GZMK, Granzyme K, Homo sapiens

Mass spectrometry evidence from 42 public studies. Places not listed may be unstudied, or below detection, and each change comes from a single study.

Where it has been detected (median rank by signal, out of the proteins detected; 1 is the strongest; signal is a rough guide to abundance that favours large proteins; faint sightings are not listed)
- CD8+ T cell clones [#300 of 2800 (1 study)]
- CD8+ CAR-T cells [#650 of 6400 (1 study)]
- gastric tumor tissue immune cells [#430 of 1600 (1 study)]
- CD8+ T cells [#510 of 2400 (2 studies, 450 to 570)]
- CD3+ T cells [#710 of 3100 (1 study)]
- umbilical cord blood [#730 of 2200 (1 study)]
- T cells [#1100 of 4000 (3 studies, 610 to 1800)]
- vertebra bone marrow [#1400 of 5400 (1 study)]
- CD4+CCR6+ T cells [#1400 of 5000 (1 study)]
- HMy2.C1R cells [#1800 of 7700 (1 study)]
- pelvis [#1700 of 5400 (1 study)]
- peripheral blood mononuclear cells [#1800 of 6100 (4 studies, 870 to 3400)]
- gastric tumor stroma [#1000 of 1500 (1 study)]
- vertebra [#2300 of 5700 (1 study)]
- lung tumor [#2600 of 6800 (2 studies, 2100 to 3100)]
- pelvis bone marrow [#2400 of 5500 (1 study)]
- kidney [#1700 of 2900 (1 study)]
- skull bone marrow [#2200 of 4300 (1 study)]
- nasal mucosa [#2100 of 4000 (1 study)]
- CD4+ CAR-T cells [#2400 of 5100 (1 study)]
- thoracic aorta [#2900 of 6800 (1 study)]
- Burkitt lymphoma tumor [#2600 of 4900 (1 study)]
- conventional CD4+ T cells [#2100 of 3000 (1 study)]
- skull [#2500 of 4200 (2 studies, 1900 to 3100)]
- liver [#2900 of 4900 (3 studies, 2600 to 3600)]
- neutrophils [#2900 of 5000 (1 study)]
- breast [#3200 of 5900 (1 study)]
- colon [#2800 of 4600 (2 studies, 2700 to 3000)]
- craniopharyngioma [#3200 of 5300 (1 study)]
- lung [#4500 of 8800 (1 study)]
- CD4+ T cells [#3500 of 5300 (2 studies, 1600 to 5400)]
- jejunal enterocytes [#3800 of 6200 (1 study)]
- pleura [#3800 of 5500 (1 study)]
- melanoma [#4400 of 7300 (1 study)]
- liver metastasis [#4500 of 7000 (1 study)]
- breast tumor [#4600 of 6700 (1 study)]

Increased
- surgically resected breast tissue from patients with triple-negative breast cancer; triple-negative breast tumor vs matched adjacent non-tumor tissue: 2.7-fold (n=9)
- formalin-fixed paraffin-embedded liver tissue from patients with hepatocellular carcinoma; lymphocyte-rich hepatocellular carcinoma vs adjacent normal tissue: 3-fold (n=13)
- liver tissue of adults; autoimmune hepatitis vs metabolic dysfunction-associated steatotic liver disease: 1.7-fold (n=15)

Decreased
- human CD8+ T cells isolated from peripheral blood; anti-CD3/CD28 activation with IL-2 (24 h) vs unstimulated: 3.8-fold (n=3)
- IL-2 expanded human MAIT cells isolated from blood and cultured; stimulation (anti-CD3/CD28, IL-12, IL-18, 18 h) vs IL-2 only: 1.8-fold (n=4)

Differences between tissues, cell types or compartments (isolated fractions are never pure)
- FACS-sorted T cell populations from peripheral blood of healthy adult volunteers; MAIT cells vs non-MAIT CD3+ T cells: 8.2-fold higher (n=3)
- FACS-sorted T cell populations from peripheral blood of healthy adult volunteers; MAIT cells vs non-MAIT CD8+ T cells: 7.2-fold higher (n=3)
- Homo sapiens CD4+ T cells; nucleus vs cytosol, resting cells: 2.4-fold higher (n=3)
- Homo sapiens; CD8+ T cells vs B cells: quantified only in CD8 T cells (n=4)